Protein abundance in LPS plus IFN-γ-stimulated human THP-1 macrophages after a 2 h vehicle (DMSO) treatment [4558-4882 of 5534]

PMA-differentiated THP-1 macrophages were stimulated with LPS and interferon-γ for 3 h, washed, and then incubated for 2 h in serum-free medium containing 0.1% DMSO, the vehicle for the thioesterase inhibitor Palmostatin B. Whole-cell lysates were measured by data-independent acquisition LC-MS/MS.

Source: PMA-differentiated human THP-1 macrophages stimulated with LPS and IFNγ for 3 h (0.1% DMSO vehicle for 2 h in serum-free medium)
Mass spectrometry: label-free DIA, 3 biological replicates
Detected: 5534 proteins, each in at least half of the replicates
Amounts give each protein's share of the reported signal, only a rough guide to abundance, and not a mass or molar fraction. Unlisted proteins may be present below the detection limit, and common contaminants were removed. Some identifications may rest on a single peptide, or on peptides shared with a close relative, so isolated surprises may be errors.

GNA15: 5.9 ppm; CES2: 5.9 ppm; ATF6: 5.9 ppm; MINK1: 5.9 ppm; TDP1: 5.9 ppm; RNF220: 5.9 ppm; KCTD10: 5.9 ppm; PYURF: 5.9 ppm; TTK: 5.9 ppm.
GOLM2: 5.9 ppm; TEX10: 5.9 ppm; MPG: 5.8 ppm; RABGEF1: 5.8 ppm; CEP250: 5.8 ppm; STEEP1: 5.8 ppm; HIVEP3: 5.8 ppm; ADD1: 5.8 ppm; PKN2: 5.8 ppm.
ODR4: 5.8 ppm; INCENP: 5.8 ppm; GATD1: 5.8 ppm; ING3: 5.8 ppm; IP6K1: 5.8 ppm; RINT1: 5.8 ppm; ARFIP2: 5.8 ppm; SYNJ2: 5.7 ppm; REPIN1: 5.7 ppm.
KCNN4: 5.7 ppm; STK17B: 5.7 ppm; IMPA2: 5.7 ppm; BRPF1: 5.7 ppm; RAPGEF1: 5.7 ppm; ATF6B: 5.7 ppm; SENP1: 5.7 ppm; CRYBG3: 5.7 ppm; RAPGEF6: 5.7 ppm.
CC2D1A: 5.7 ppm; MLLT1: 5.7 ppm; CANT1: 5.7 ppm; HAUS8: 5.6 ppm; POLR1H: 5.6 ppm; JUND: 5.6 ppm; RB1CC1: 5.6 ppm; LILRB2: 5.6 ppm; PDE3B: 5.6 ppm.
AURKA: 5.6 ppm; MED19: 5.6 ppm; KCMF1: 5.6 ppm; RAB3IL1: 5.5 ppm; PARS2: 5.5 ppm; GPR84: 5.5 ppm; DCAF6: 5.5 ppm; HDAC8: 5.5 ppm; SREK1IP1: 5.5 ppm.
SLC12A4: 5.5 ppm; LIMK1: 5.5 ppm; GCSH: 5.5 ppm; MAN2B2: 5.5 ppm; VWA8: 5.5 ppm; AGAP2: 5.5 ppm; TUBGCP6: 5.5 ppm; PDK1: 5.5 ppm; DENND4C: 5.5 ppm.
DDHD2: 5.5 ppm; ITGA6: 5.5 ppm; TRAF3: 5.5 ppm; TUT7: 5.5 ppm; MRPS18C: 5.4 ppm; CTTNBP2NL: 5.4 ppm; LIN54: 5.4 ppm; CDYL: 5.4 ppm; NAAA: 5.4 ppm.
FTSJ1: 5.4 ppm; EML3: 5.4 ppm; TWSG1: 5.4 ppm; FIG4: 5.4 ppm; FGFR1OP2: 5.4 ppm; TMEM177: 5.4 ppm; NFKBIZ: 5.4 ppm; PLEKHF1: 5.4 ppm; ARL15: 5.4 ppm.
TMEM230: 5.4 ppm; MTFR2: 5.4 ppm; ESS2: 5.4 ppm; TONSL: 5.4 ppm; SLC35A1: 5.4 ppm; IFI44: 5.4 ppm; LILRB1: 5.4 ppm; NDE1: 5.3 ppm; MAP7D3: 5.3 ppm.
NSL1: 5.3 ppm; UNK: 5.3 ppm; TP53I11: 5.3 ppm; SPTLC2: 5.3 ppm; RBM45: 5.3 ppm; LENG8: 5.3 ppm; PRDM1: 5.3 ppm; CCDC91: 5.3 ppm; GAPT: 5.3 ppm.
TBC1D2: 5.3 ppm; RINL: 5.3 ppm; SFXN2: 5.3 ppm; TRIM32: 5.3 ppm; VMA22: 5.3 ppm; TPST2: 5.2 ppm; CDK7: 5.2 ppm; TCF25: 5.2 ppm; CWC25: 5.2 ppm.
TDG: 5.2 ppm; ERC1: 5.2 ppm; SHMT1: 5.2 ppm; GPATCH11: 5.2 ppm; YIPF1: 5.2 ppm; NEK6: 5.2 ppm; TPRN: 5.2 ppm; TSEN34: 5.2 ppm; CHEK1: 5.1 ppm.
VPS37C: 5.1 ppm; FAR2: 5.1 ppm; OTUD7B: 5.1 ppm; ERCC2: 5.1 ppm; SGO2: 5.1 ppm; NSMCE3: 5.1 ppm; SLC9A9: 5.1 ppm; VPS52: 5.1 ppm; BRD9: 5.1 ppm.
TRAF3IP2: 5.1 ppm; OCRL: 5 ppm; MLX: 5 ppm; FAM241A: 5 ppm; TBC1D22B: 5 ppm; MRGBP: 5 ppm; ZBTB10: 4.9 ppm; CYRIA: 4.9 ppm; SGF29: 4.9 ppm.
AOAH: 4.9 ppm; MTHFSD: 4.9 ppm; COQ6: 4.9 ppm; ZFY: 4.9 ppm; SIRT5: 4.9 ppm; LPCAT3: 4.9 ppm; AKAP10: 4.9 ppm; SIGLEC5: 4.9 ppm; AGTPBP1: 4.9 ppm.
SPAG5: 4.9 ppm; FES: 4.9 ppm; SLC35F6: 4.9 ppm; POLR3D: 4.9 ppm; GNA11: 4.9 ppm; SETD2: 4.8 ppm; LRSAM1: 4.8 ppm; SYNJ2BP: 4.8 ppm; GNA12: 4.8 ppm.
THADA: 4.8 ppm; SRR: 4.8 ppm; SCAMP4: 4.8 ppm; RAB12: 4.8 ppm; HGSNAT: 4.8 ppm; HMG20B: 4.8 ppm; RC3H1: 4.8 ppm; KLC4: 4.8 ppm; R3HCC1: 4.8 ppm.
YEATS2: 4.8 ppm; AHCYL2: 4.8 ppm; PNPLA4: 4.8 ppm; FASTKD1: 4.7 ppm; ZNF592: 4.7 ppm; TAF8: 4.7 ppm; RPS6KA4: 4.7 ppm; PIK3CG: 4.7 ppm; RIOK1: 4.7 ppm.
GEMIN6: 4.7 ppm; GDPD1: 4.7 ppm; AP1G2: 4.7 ppm; TAX1BP3: 4.7 ppm; TRMT61A: 4.7 ppm; GIPC3: 4.7 ppm; TANGO6: 4.7 ppm; SMIM8: 4.7 ppm; SKA3: 4.7 ppm.
CSNK1D: 4.7 ppm; MTERF4: 4.6 ppm; DCAF11: 4.6 ppm; HPS3: 4.6 ppm; VPS8: 4.6 ppm; PRR12: 4.6 ppm; IGLL5/IGLC6/IGLC1/…: 4.6 ppm; NAV3: 4.6 ppm; FYCO1: 4.6 ppm.
KLHL42: 4.6 ppm; NSD2: 4.6 ppm; CASP2: 4.6 ppm; WDR59: 4.6 ppm; ICAM3: 4.6 ppm; ANKRD52: 4.5 ppm; SNX30: 4.5 ppm; CAMLG: 4.5 ppm; MED16: 4.5 ppm.
DISC1: 4.5 ppm; HECA: 4.5 ppm; ANKRD22: 4.5 ppm; GAB2: 4.5 ppm; MVK: 4.5 ppm; AHR: 4.5 ppm; ARHGAP31: 4.5 ppm; ADA2: 4.5 ppm; ALG9: 4.5 ppm.
UNC119B: 4.5 ppm; PDSS2: 4.5 ppm; TTC17: 4.4 ppm; PINX1: 4.4 ppm; MLYCD: 4.4 ppm; ERCC5: 4.4 ppm; KHNYN: 4.4 ppm; PHACTR4: 4.4 ppm; RIOK2: 4.4 ppm.
BCL2: 4.4 ppm; HIP1: 4.4 ppm; BCL2A1: 4.4 ppm; MTF1: 4.4 ppm; BIN1: 4.4 ppm; PRKAB2: 4.4 ppm; SLC25A44: 4.4 ppm; SSH1: 4.4 ppm; LCMT1: 4.4 ppm.
H3C15: 4.4 ppm; STAT4: 4.4 ppm; TRMU: 4.4 ppm; SIGLEC9: 4.4 ppm; SPG11: 4.4 ppm; NAA16: 4.4 ppm; TCF20: 4.4 ppm; CTU2: 4.4 ppm; GIGYF1: 4.4 ppm.
SNX24: 4.4 ppm; USP34: 4.3 ppm; UXT: 4.3 ppm; ENOSF1: 4.3 ppm; BLTP2: 4.3 ppm; SERPING1: 4.3 ppm; SP2: 4.3 ppm; EDEM2: 4.3 ppm; ENO2: 4.3 ppm.
HLX: 4.3 ppm; HMGCR: 4.3 ppm; TBC1D20: 4.3 ppm; HELZ: 4.2 ppm; ATF7: 4.2 ppm; PAK4: 4.2 ppm; PDE1B: 4.2 ppm; DHTKD1: 4.2 ppm; POLE: 4.2 ppm.
TUBGCP5: 4.2 ppm; MAPKAP1: 4.2 ppm; PLAU: 4.2 ppm; ITM2C: 4.2 ppm; MINDY3: 4.2 ppm; TBC1D8B: 4.2 ppm; USP25: 4.2 ppm; EGR1: 4.2 ppm; KDM3A: 4.2 ppm.
UPRT: 4.2 ppm; GALNT4: 4.2 ppm; PDCL: 4.1 ppm; MTMR2: 4.1 ppm; PTPRO: 4.1 ppm; POLG: 4.1 ppm; HAAO: 4.1 ppm; BARD1: 4.1 ppm; RMDN2: 4.1 ppm.
SHOC2: 4.1 ppm; CEP192: 4.1 ppm; CLK2: 4.1 ppm; ZNF385A: 4.1 ppm; PABIR1: 4.1 ppm; DUS1L: 4.1 ppm; ERCC3: 4.1 ppm; ALKBH5: 4.1 ppm; SLX9: 4.1 ppm.
HIRA: 4.1 ppm; NGRN: 4.1 ppm; CYP1B1: 4.1 ppm; RNPC3: 4.1 ppm; PLXDC2: 4 ppm; NME6: 4 ppm; DTNBP1: 4 ppm; ARMH3: 4 ppm; AFG1L: 4 ppm.
CCM2: 4 ppm; TOPBP1: 4 ppm; BTG1: 4 ppm; DPH2: 4 ppm; MELTF: 4 ppm; PBX2: 4 ppm; CASC3: 4 ppm; CCL3L1: 4 ppm; NFRKB: 4 ppm.
ZHX1: 4 ppm; ULK3: 4 ppm; SMG7: 4 ppm; OGFOD1: 4 ppm; ABHD11: 4 ppm; ANKMY2: 4 ppm; HDAC9: 4 ppm; TAF4: 4 ppm; ADD2: 4 ppm.
ARHGAP10: 3.9 ppm; MANBAL: 3.9 ppm; NFATC3: 3.9 ppm; ASDURF: 3.9 ppm; JMJD1C: 3.9 ppm; ADCY7: 3.9 ppm; CKAP2L: 3.9 ppm; APOL3: 3.9 ppm; AP5Z1: 3.9 ppm.
MON1B: 3.9 ppm; NTMT1: 3.9 ppm; MALT1: 3.9 ppm; STIM2: 3.9 ppm; CCNYL1: 3.9 ppm; NFX1: 3.9 ppm; ANAPC10: 3.8 ppm; TENT2: 3.8 ppm; PECR: 3.8 ppm.
DST: 3.8 ppm.